Chlorocebus sabaeus SMYD5 SMYD family member 5 [A0A0D9RS73]

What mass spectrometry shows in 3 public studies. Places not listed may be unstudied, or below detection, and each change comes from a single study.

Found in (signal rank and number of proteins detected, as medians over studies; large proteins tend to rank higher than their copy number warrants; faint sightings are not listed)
• Vero E6 cells; rank 1300 of 5100 (2 studies, 990 to 1500)
• Vero E6 cells (Chlorocebus sabaeus with Severe acute respiratory syndrome coronavirus 2); rank 1600 of 5200 (2 studies, 1300 to 1800)
• COS-7 cells; rank 2700 of 7900 (1 study)